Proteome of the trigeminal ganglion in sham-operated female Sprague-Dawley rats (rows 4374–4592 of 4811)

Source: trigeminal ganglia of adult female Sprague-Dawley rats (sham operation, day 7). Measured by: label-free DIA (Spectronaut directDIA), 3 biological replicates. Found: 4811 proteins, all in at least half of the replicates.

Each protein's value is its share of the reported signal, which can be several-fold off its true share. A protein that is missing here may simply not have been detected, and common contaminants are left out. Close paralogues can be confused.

| rank | symbol | accession | description | abundance (ppm) | found in |
| --- | --- | --- | --- | --- | --- |
| 4374 | Parp12 | D4A3V3 | Protein mono-ADP-ribosyltransferase PARP12 | 10 | 3/3 |
| 4375 | Syne3 | A0A0G2K4T9 | Spectrin repeat containing, nuclear envelope family member 3 | 10 | 3/3 |
| 4376 | Camsap1 | D3Z8E6 | Calmodulin-regulated spectrin-associated protein 1 | 10 | 3/3 |
| 4377 | Exoc6 | O54923 | Exocyst complex component 6 | 10 | 3/3 |
| 4378 | Gnmt | P13255 | Glycine N-methyltransferase | 10 | 3/3 |
| 4379 | Rnf126 | Q499Q1 | E3 ubiquitin-protein ligase RNF126 | 10 | 3/3 |
| 4380 | Slc22a2 | A0A0G2JSP9 | Solute carrier family 22 member 2 | 10 | 3/3 |
| 4381 | Stn1 | Q6AYD2 | CST complex subunit STN1 | 10 | 3/3 |
| 4382 | Fndc3a | A0A8I5ZVT2 | Fibronectin type-III domain-containing protein 3A | 10 | 3/3 |
| 4383 | Ptgs1 | Q63921 | Prostaglandin G/H synthase 1 | 10 | 3/3 |
| 4384 | Aldh1b1 | Q66HF8 | Aldehyde dehydrogenase X, mitochondrial | 10 | 3/3 |
| 4385 | Pigg | M0R9J2 | Phosphatidylinositol glycan anchor biosynthesis, class G | 10 | 3/3 |
| 4386 | Zdhhc5 | Q2THW7 | Palmitoyltransferase ZDHHC5 | 10 | 3/3 |
| 4387 | Ppp1r1c | D3ZSW2 | Protein phosphatase 1, regulatory (inhibitor) subunit 1C | 10 | 3/3 |
| 4388 | Ascc3 | F1LPQ2 | Activating signal cointegrator 1 complex subunit 3 | 10 | 3/3 |
| 4389 | Mlycd | Q920F5 | Malonyl-CoA decarboxylase, mitochondrial | 10 | 3/3 |
| 4390 | Pdcl | Q63737 | Phosducin-like protein | 10 | 3/3 |
| 4391 | Selenof | Q923V8 | Selenoprotein F | 10 | 3/3 |
| 4392 | Cdh6 | P55280 | Cadherin-6 | 10 | 3/3 |
| 4393 | Prex2 | A0A0G2KA11 | Phosphatidylinositol 3,4,5-trisphosphate-dependent Rac exchanger 2 protein | 10 | 3/3 |
| 4394 | Itch | A0A0G2K9T1 | E3 ubiquitin-protein ligase | 10 | 3/3 |
| 4395 | Cdc26 | Q6YDN7 | Anaphase-promoting complex subunit CDC26 | 10 | 3/3 |
| 4396 | F10 | Q63207 | Coagulation factor X | 10 | 3/3 |
| 4397 | Thumpd3 | A0A8I6A8S0 | THUMP domain containing 3 | 10 | 3/3 |
| 4398 | Sfr1 | A0A0H2UHK0 | Swi5-dependent recombination DNA repair protein 1 homolog | 10 | 3/3 |
| 4399 | Commd6 | D4A8E7 | COMM domain-containing protein 6 | 10 | 3/3 |
| 4400 | Tanc2 | F1LTE0 | Protein TANC2 | 10 | 3/3 |
| 4401 | Ube2h | A0A8I6AM36 | Ubiquitin-conjugating enzyme E2 H | 10 | 3/3 |
| 4402 | Itpk1 | A0A0G2K7L4 | Inositol-tetrakisphosphate 1-kinase | 10 | 3/3 |
| 4403 | Ago3 | A0A8I6A234 | Argonaute RISC catalytic component 3 | 10 | 3/3 |
| 4404 | Rapgef2 | F1M386 | Rap guanine nucleotide exchange factor 2 | 10 | 3/3 |
| 4405 | Cdkn2aip | Q5U2X0 | CDKN2A-interacting protein | 10 | 3/3 |
| 4406 | Slc25a42 | P0C546 | Mitochondrial coenzyme A transporter SLC25A42 | 10 | 3/3 |
| 4407 | Tra2a | A0A8I5ZXL0 | Transformer 2 alpha | 10 | 3/3 |
| 4408 | Ftsj1 | A0A8I6A982 | Putative tRNA (cytidine(32)/guanosine(34)-2'-O)-methyltransferase | 10 | 2/3 |
| 4409 | Hdac5 | A0A8I5XW09 | Histone deacetylase | 10 | 3/3 |
| 4410 | S100a9 | P50116 | Protein S100-A9 | 10 | 3/3 |
| 4411 | Ctu2 | Q3B7U4 | Cytoplasmic tRNA 2-thiolation protein 2 | 9.9 | 3/3 |
| 4412 | Gpx7 | A0A8I6ARN0 | Glutathione peroxidase | 9.9 | 3/3 |
| 4413 | Agtpbp1 | A0A0G2JZV3 | Cytosolic carboxypeptidase 1 | 9.9 | 3/3 |
| 4414 | Meltf | D4ADK7 | Melanotransferrin | 9.9 | 3/3 |
| 4415 | Glyr1 | Q5RKH0 | Cytokine-like nuclear factor N-PAC | 9.9 | 3/3 |
| 4416 | Tmem125 | D4A7F8 | Transmembrane protein 125 | 9.8 | 3/3 |
| 4417 | Plcb4 | Q9QW07 | 1-phosphatidylinositol 4,5-bisphosphate phosphodiesterase beta-4 | 9.8 | 3/3 |
| 4418 | Ppil2 | A0A8I6ARD8 | Peptidylprolyl isomerase like 2 | 9.8 | 3/3 |
| 4419 | Prl | P01237 | Prolactin | 9.8 | 2/3 |
| 4420 | Cpsf3 | A0A8I6AQC0 | Cleavage and polyadenylation specificity factor subunit 3 | 9.8 | 3/3 |
| 4421 | Iglon5 | F1LVR0 | IgLON family member 5 | 9.8 | 3/3 |
| 4422 | Plekha1 | A0A0G2K1A8 | Pleckstrin homology domain containing A1 | 9.8 | 3/3 |
| 4423 | Rab8b | P70550 | Ras-related protein Rab-8B | 9.8 | 3/3 |
| 4424 | Cpsf1 | A0A0G2JYV2 | Cleavage and polyadenylation specific factor 1 | 9.8 | 3/3 |
| 4425 | Smcr8 | D3ZJR6 | SMCR8-C9orf72 complex subunit | 9.8 | 3/3 |
| 4426 | Arhgap19 | A0A8I6ACN1 | Rho GTPase activating protein 19 | 9.8 | 3/3 |
| 4427 | Pptc7 | D4A520 | Protein phosphatase | 9.8 | 3/3 |
| 4428 | Heatr5b | A0A8I6GJQ5 | HEAT repeat-containing protein 5B | 9.8 | 3/3 |
| 4429 | Dok4 | F7FET5 | Docking protein 4 | 9.8 | 3/3 |
| 4430 | Mt-atp6 | P05504 | ATP synthase F(0) complex subunit a | 9.8 | 3/3 |
| 4431 | Dennd5a | G3V7Q0 | DENN domain-containing protein 5A | 9.8 | 3/3 |
| 4432 | Ipo11 | A0A8I5ZYN9 | Importin-11 | 9.8 | 3/3 |
| 4433 | Dcaf8 | Q5U2M6 | DDB1- and CUL4-associated factor 8 | 9.7 | 3/3 |
| 4434 | Myd88 | Q6Y1S1 | Myeloid differentiation primary response protein MyD88 | 9.7 | 3/3 |
| 4435 | Tmbim6 | P55062 | Bax inhibitor 1 | 9.7 | 3/3 |
| 4436 | Snrpf | D4AAT4 | Small nuclear ribonucleoprotein F | 9.7 | 3/3 |
| 4437 | Osbp2 | A0A8I5ZR95 | Oxysterol-binding protein | 9.7 | 3/3 |
| 4438 | Trio | F1M0Z1 | Triple functional domain protein | 9.7 | 3/3 |
| 4439 | Grk6 | A0A0G2K6E5 | G protein-coupled receptor kinase | 9.6 | 3/3 |
| 4440 | Impdh1 | D3ZLZ7 | Inosine-5'-monophosphate dehydrogenase 1 | 9.6 | 3/3 |
| 4441 | Zfand6 | Q6DGF4 | AN1-type zinc finger protein 6 | 9.6 | 3/3 |
| 4442 | Spire1 | A0A0G2JZR0 | Spire-type actin nucleation factor 1 | 9.6 | 3/3 |
| 4443 | Zfyve16 | D4ADF6 | Zinc finger FYVE domain-containing protein 16 | 9.6 | 3/3 |
| 4444 | Coro2a | A0A0G2QC56 | Coronin | 9.6 | 3/3 |
| 4445 | Nckap1l | A0A0G2JUF9 | NCK associated protein 1 like | 9.6 | 3/3 |
| 4446 | Nhsl2 | A0A8I5ZLN0 | NHS-like 2 | 9.6 | 3/3 |
| 4447 | Abl2 | A0A8I5ZXU9 | Tyrosine-protein kinase | 9.6 | 3/3 |
| 4448 | Lmo7 | A0A0G2K174 | LIM domain 7 | 9.5 | 3/3 |
| 4449 | Sfrp5 | D3ZTV6 | Secreted frizzled-related protein 5 | 9.5 | 3/3 |
| 4450 | D3ZR69 | D3ZR69 |  | 9.5 | 3/3 |
| 4451 | Asah2 | Q91XT9 | Neutral ceramidase | 9.5 | 3/3 |
| 4452 | Dus3l | Q3KRC5 | tRNA-dihydrouridine(47) synthase [NAD(P)(+)]-like | 9.5 | 3/3 |
| 4453 | Ccdc88a | A0A8I5ZW24 | Coiled coil domain containing 88A | 9.5 | 3/3 |
| 4454 | Mblac1 | Q6AYD1 | Metallo-beta-lactamase domain-containing protein 1 | 9.4 | 3/3 |
| 4455 | Abi3bp | A0A8I6A422 | ABI family member 3 binding protein | 9.4 | 3/3 |
| 4456 | Slc8a2 | P48768 | Sodium/calcium exchanger 2 | 9.4 | 3/3 |
| 4457 | Gpt2 | A0A0G2JV84 | alanine transaminase | 9.4 | 3/3 |
| 4458 | Ahctf1 | A0A0G2K160 | AT hook containing transcription factor 1 | 9.4 | 3/3 |
| 4459 | Dtx3l | D3Z8X6 | E3 ubiquitin-protein ligase | 9.3 | 3/3 |
| 4460 | Dchs1 | D4ACX8 | Protocadherin-16 | 9.3 | 3/3 |
| 4461 | Rgs10 | P49806 | Regulator of G-protein signaling 10 | 9.3 | 3/3 |
| 4462 | Hdac4 | Q99P99 | Histone deacetylase 4 | 9.3 | 3/3 |
| 4463 | Pigs | Q5XI31 | GPI-anchor transamidase component PIGS | 9.3 | 3/3 |
| 4464 | Dop1b | A0A0G2JXD9 | DOP1 leucine zipper like protein B | 9.3 | 3/3 |
| 4465 | Ryr2 | B0LPN4 | Ryanodine receptor 2 | 9.3 | 3/3 |
| 4466 | Kazn | Q5FWS6 | Kazrin | 9.3 | 3/3 |
| 4467 | Lrba | A0A0G2JYR4 | Lipopolysaccharide-responsive and beige-like anchor protein | 9.3 | 3/3 |
| 4468 | Pros1 | P53813 | Vitamin K-dependent protein S | 9.3 | 2/3 |
| 4469 | Ltn1 | A0A8I6GF45 | E3 ubiquitin-protein ligase listerin | 9.2 | 3/3 |
| 4470 | Crtc3 | A0A0G2K1A6 | CREB regulated transcription coactivator 3 | 9.2 | 3/3 |
| 4471 | Fuca2 | Q6AYS4 | Plasma alpha-L-fucosidase | 9.2 | 3/3 |
| 4472 | Sned1 | Q5ZQU0 | Sushi, nidogen and EGF-like domain-containing protein 1 | 9.2 | 3/3 |
| 4473 | Poldip3 | A0A0G2JXM5 | DNA polymerase delta interacting protein 3 | 9.2 | 3/3 |
| 4474 | Fer | P09760 | Tyrosine-protein kinase Fer | 9.2 | 3/3 |
| 4475 | Atl2 | F1LQ09 | Atlastin GTPase 2 | 9.2 | 3/3 |
| 4476 | Fkbpl | Q6MG81 | FK506-binding protein-like | 9.1 | 3/3 |
| 4477 | Gmfg | Q80T18 | Glia maturation factor gamma | 9.1 | 3/3 |
| 4478 | Sod3 | Q08420 | Extracellular superoxide dismutase [Cu-Zn] | 9.1 | 3/3 |
| 4479 | Mrpl27 | D3ZTW8 | Mitochondrial ribosomal protein L27 | 9.1 | 3/3 |
| 4480 | Gigyf2 | A0A096MJI4 | GRB10 interacting GYF protein 2 | 9.1 | 3/3 |
| 4481 | Spp2 | Q62740 | Secreted phosphoprotein 24 | 9.1 | 3/3 |
| 4482 | Avl9 | A0A8I5ZNY0 | AVL9 cell migration associated | 9.1 | 3/3 |
| 4483 | Osbpl3 | D3ZHZ3 | Oxysterol-binding protein | 9 | 3/3 |
| 4484 | Il6st | P40190 | Interleukin-6 receptor subunit beta | 9 | 3/3 |
| 4485 | Sympk | A0A0G2K1E5 | Symplekin scaffold protein | 9 | 3/3 |
| 4486 | Usp35 | F1M8S4 | ubiquitinyl hydrolase 1 | 9 | 3/3 |
| 4487 | Commd9 | A0A0G2JY40 | COMM domain containing 9 | 9 | 3/3 |
| 4488 | Ppp1r11 | Q6MFY6 | E3 ubiquitin-protein ligase PPP1R11 | 9 | 3/3 |
| 4489 | Slc25a23 | A0A0G2JVD2 | Mitochondrial adenyl nucleotide antiporter SLC25A23 | 9 | 3/3 |
| 4490 | Raf1 | P11345 | RAF proto-oncogene serine/threonine-protein kinase | 9 | 3/3 |
| 4491 | Arhgap21 | A0A8I5ZNY8 | Rho GTPase activating protein 21 | 9 | 3/3 |
| 4492 | Washc3 | A0A8I6ATX8 | WASH complex subunit 3 | 9 | 3/3 |
| 4493 | Bltp3b | A0A8I5Y0N1 | Bridge-like lipid transfer protein family member 3B | 9 | 3/3 |
| 4494 | Phyhd1 | Q5BJP9 | Phytanoyl-CoA dioxygenase domain-containing protein 1 | 9 | 3/3 |
| 4495 | Atp6ap1 | O54715 | V-type proton ATPase subunit S1 | 8.9 | 3/3 |
| 4496 | Foxred1 | A0A8I6AA73 | FAD-dependent oxidoreductase domain-containing protein 1 | 8.9 | 3/3 |
| 4497 | Akain1 | A0A0G2JY13 | A-kinase anchor inhibitor 1 | 8.9 | 3/3 |
| 4498 | Gpatch11 | F1LV52 | G patch domain-containing protein 11 | 8.9 | 3/3 |
| 4499 | Ldb3 | A0A096MJ01 | LIM domain binding 3 | 8.9 | 3/3 |
| 4500 | Them4 | Q566R0 | Acyl-coenzyme A thioesterase THEM4 | 8.8 | 3/3 |
| 4501 | Bbs7 | A0A8I5ZN21 | Bardet-Biedl syndrome 7 | 8.8 | 3/3 |
| 4502 | Igf2bp2 | D3ZWZ6 | Insulin-like growth factor 2 mRNA-binding protein 2 | 8.8 | 3/3 |
| 4503 | Chn2 | Q03070 | Beta-chimaerin | 8.8 | 3/3 |
| 4504 | Chchd10 | Q63ZY8 | Coiled-coil-helix-coiled-coil-helix domain containing 10 | 8.8 | 3/3 |
| 4505 | Tmod3 | A6I1D5 | Tropomodulin 3 | 8.8 | 3/3 |
| 4506 | Plekhg1 | D4AE81 | Pleckstrin homology and RhoGEF domain containing G1 | 8.8 | 3/3 |
| 4507 | Arhgdib | A0A8I5ZXI2 | Rho GDP dissociation inhibitor beta | 8.7 | 3/3 |
| 4508 | A0A0G2K916 | A0A0G2K916 |  | 8.7 | 3/3 |
| 4509 | Apba2 | O35431 | Amyloid-beta A4 precursor protein-binding family A member 2 | 8.7 | 3/3 |
| 4510 | Exosc4 | D4A4Y0 | Exosome complex component RRP41 | 8.7 | 3/3 |
| 4511 | Zc3hc1 | A0A8I6AJ97 | Zinc finger, C3HC-type containing 1 | 8.7 | 3/3 |
| 4512 | Glmn | A0A0G2K255 | Glomulin, FKBP associated protein | 8.7 | 3/3 |
| 4513 | Shc3 | O70143 | SHC-transforming protein 3 | 8.7 | 3/3 |
| 4514 | Npr2 | P16067 | Atrial natriuretic peptide receptor 2 | 8.6 | 3/3 |
| 4515 | Map4k2 | D3ZXB1 | Mitogen-activated protein kinase kinase kinase kinase | 8.6 | 3/3 |
| 4516 | Herc1 | A0A0G2JTT6 | HECT and RLD domain containing E3 ubiquitin protein ligase family member 1 | 8.6 | 3/3 |
| 4517 | Marchf5 | A0A8I5YBR0 | E3 ubiquitin-protein ligase MARCHF5 | 8.6 | 3/3 |
| 4518 | Cul7 | D3ZEF4 | Cullin-7 | 8.6 | 3/3 |
| 4519 | Nlgn2 | Q62888 | Neuroligin-2 | 8.6 | 3/3 |
| 4520 | Fmr1 | Q80WE1 | Fragile X messenger ribonucleoprotein 1 | 8.6 | 3/3 |
| 4521 | Pglyrp2 | M0R485 | Peptidoglycan recognition protein 2 | 8.5 | 3/3 |
| 4522 | Dzip3 | A0A8I6ABS6 | RING-type E3 ubiquitin transferase | 8.5 | 3/3 |
| 4523 | Cryba2 | Q8CGQ0 | Beta-crystallin A2 | 8.5 | 3/3 |
| 4524 | Phykpl | A0A0G2K1L2 | 5-phosphohydroxy-L-lysine phospho-lyase | 8.5 | 3/3 |
| 4525 | Papln | A0A8I5XVK6 | Papilin, proteoglycan-like sulfated glycoprotein | 8.5 | 2/3 |
| 4526 | Abcb10 | A0A8I6ATQ1 | ATP-binding cassette sub-family B member 10, mitochondrial | 8.5 | 3/3 |
| 4527 | Epb42 | A6HPL9 | Protein 4.2 | 8.5 | 3/3 |
| 4528 | Nup133 | A0A8I6A4B0 | Nucleoporin 133 | 8.5 | 3/3 |
| 4529 | Sipa1l2 | Q5JCS6 | Signal-induced proliferation-associated 1-like protein 2 | 8.4 | 3/3 |
| 4530 | Uevld | A0A8I6ALM7 | UEV and lactate/malate dehyrogenase domains | 8.4 | 3/3 |
| 4531 | Ptgfrn | Q62786 | Prostaglandin F2 receptor negative regulator | 8.4 | 3/3 |
| 4532 | Plekhm2 | A0A8I6A4P1 | Pleckstrin homology domain-containing family M member 2 | 8.4 | 3/3 |
| 4533 | Plekhg3 | A0A8I6A394 | Pleckstrin homology and RhoGEF domain containing G3 | 8.4 | 2/3 |
| 4534 | Frmd8 | Q5U2R3 | FERM domain-containing protein 8 | 8.4 | 3/3 |
| 4535 | Tp53bp1 | A0A8I6AB98 | TP53-binding protein 1 | 8.4 | 3/3 |
| 4536 | Pja2 | Q63364 | E3 ubiquitin-protein ligase Praja-2 | 8.4 | 3/3 |
| 4537 | Plekha5 | A0A8I5ZKV5 | Pleckstrin homology domain containing A5 | 8.4 | 3/3 |
| 4538 | Cgnl1 | A0A8I6AMD9 | Cingulin-like 1 | 8.4 | 3/3 |
| 4539 | Ireb2 | Q62751 | Iron-responsive element-binding protein 2 | 8.3 | 3/3 |
| 4540 | F1LVQ8 | F1LVQ8 |  | 8.3 | 3/3 |
| 4541 | Mlst8 | Q9Z2K5 | Target of rapamycin complex subunit LST8 | 8.3 | 3/3 |
| 4542 | Ankle2 | Q7TP65 | Ankyrin repeat and LEM domain-containing protein 2 | 8.3 | 3/3 |
| 4543 | Trip4 | A0A0G2K0P5 | Thyroid hormone receptor interactor 4 | 8.3 | 3/3 |
| 4544 | Pex16 | A0A0G2JV14 | Peroxisomal membrane protein PEX16 | 8.3 | 3/3 |
| 4545 | Cdkn1c | Q69DC0 | Cyclin-dependent kinase inhibitor 1C | 8.3 | 3/3 |
| 4546 | Atp11a | A0A0G2K8V1 | Phospholipid-transporting ATPase | 8.3 | 3/3 |
| 4547 | Tmem168 | Q5PQM0 | Transmembrane protein 168 | 8.3 | 3/3 |
| 4548 | Pf4 | P06765 | Platelet factor 4 | 8.3 | 3/3 |
| 4549 | Rpap1 | Q3T1I9 | RNA polymerase II-associated protein 1 | 8.2 | 3/3 |
| 4550 | Letmd1 | B0K026 | LETM1 domain containing 1 | 8.2 | 3/3 |
| 4551 | Nr3c1 | P06536 | Glucocorticoid receptor | 8.2 | 3/3 |
| 4552 | Cnnm3 | A0A8I6A1K3 | Metal transporter | 8.2 | 3/3 |
| 4553 | Vcam1 | P29534 | Vascular cell adhesion protein 1 | 8.2 | 3/3 |
| 4554 | Hycc2 | A0A8I5ZT89 | Hyccin PI4KA lipid kinase complex subunit 2 | 8.2 | 3/3 |
| 4555 | Wnk2 | A0A0G2KAS8 | non-specific serine/threonine protein kinase | 8.2 | 3/3 |
| 4556 | Chgb | O35314 | Secretogranin-1 | 8.1 | 3/3 |
| 4557 | Gna15 | O88302 | Guanine nucleotide-binding protein subunit alpha-15 | 8.1 | 3/3 |
| 4558 | Pdlim3 | Q66HS7 | PDZ and LIM domain protein 3 | 8.1 | 3/3 |
| 4559 | Sh3bp5l | A0A0G2K734 | SH3 domain-binding protein 5 | 8.1 | 3/3 |
| 4560 | Fam107b | Q5U4F3 | Protein FAM107B | 8.1 | 3/3 |
| 4561 | A0A8I5ZQU8 | A0A8I5ZQU8 |  | 8 | 3/3 |
| 4562 | Wdr35 | A6N6J5 | WD repeat-containing protein 35 | 8 | 3/3 |
| 4563 | Lrrfip1 | A0A8I5Y1S8 | LRR binding FLII interacting protein 1 | 8 | 3/3 |
| 4564 | Dhx57 | A0A0G2JZH9 | RNA helicase | 8 | 3/3 |
| 4565 | Svil | A0A8I5ZKD0 | Supervillin | 8 | 3/3 |
| 4566 | Rcbtb2 | Q6P798 | RCC1 and BTB domain-containing protein 2 | 8 | 3/3 |
| 4567 | Tom1l1 | F1LM81 | TOM1-like protein 1 | 8 | 3/3 |
| 4568 | Desi1 | Q4KM30 | Desumoylating isopeptidase 1 | 8 | 3/3 |
| 4569 | Iqsec2 | A0A0G2JZX5 | IQ motif and Sec7 domain ArfGEF 2 | 8 | 3/3 |
| 4570 | Ppig | O55035 | Peptidyl-prolyl cis-trans isomerase G | 7.9 | 3/3 |
| 4571 | Pikfyve | A0A8I5YBG1 | 1-phosphatidylinositol 3-phosphate 5-kinase | 7.9 | 3/3 |
| 4572 | Txnrd2 | Q9Z0J5 | Thioredoxin reductase 2, mitochondrial | 7.9 | 3/3 |
| 4573 | Uck2 | Q9QYG8 | Uridine-cytidine kinase 2 | 7.9 | 3/3 |
| 4574 | Larp4 | A0A8I5ZLN6 | La ribonucleoprotein 4 | 7.9 | 3/3 |
| 4575 | Adss1 | M0R629 | Adenylosuccinate synthetase isozyme 1 | 7.9 | 3/3 |
| 4576 | Iqsec3 | Q76M68 | IQ motif and SEC7 domain-containing protein 3 | 7.8 | 3/3 |
| 4577 | Tor1aip2 | Q6P752 | Torsin-1A-interacting protein 2 | 7.8 | 3/3 |
| 4578 | Adam9 | A0A8I5Y224 | ADAM metallopeptidase domain 9 | 7.8 | 3/3 |
| 4579 | Cog8 | A6IYY7 | Conserved oligomeric Golgi complex subunit 8 | 7.8 | 3/3 |
| 4580 | Txn2 | P97615 | Thioredoxin, mitochondrial | 7.8 | 3/3 |
| 4581 | Ccdc88c | A0A8I5ZTX2 | Coiled-coil domain containing 88C | 7.7 | 3/3 |
| 4582 | Gcc2 | D3ZZL9 | GRIP and coiled-coil domain-containing protein 2 | 7.7 | 3/3 |
| 4583 | Bsn | O88778 | Protein bassoon | 7.7 | 3/3 |
| 4584 | Ppp1r16b | D4AA72 | Protein phosphatase 1 regulatory inhibitor subunit 16B | 7.7 | 3/3 |
| 4585 | Ccdc141 | D3ZEY0 | Coiled-coil domain-containing protein 141 | 7.7 | 3/3 |
| 4586 | Mrps31 | B0BN56 | Small ribosomal subunit protein mS31 | 7.7 | 3/3 |
| 4587 | Psmg1 | A0A8I6A4K6 | Proteasome assembly chaperone 1 | 7.6 | 3/3 |
| 4588 | Slc7a8 | Q9WVR6 | Large neutral amino acids transporter small subunit 2 | 7.6 | 3/3 |
| 4589 | Mapk14 | P70618 | Mitogen-activated protein kinase 14 | 7.6 | 3/3 |
| 4590 | Adnp | Q9JKL8 | Activity-dependent neuroprotector homeobox protein | 7.6 | 3/3 |
| 4591 | P3h1 | Q9R1J8 | Prolyl 3-hydroxylase 1 | 7.6 | 3/3 |
| 4592 | Slc23a2 | Q9WTW8 | Solute carrier family 23 member 2 | 7.6 | 3/3 |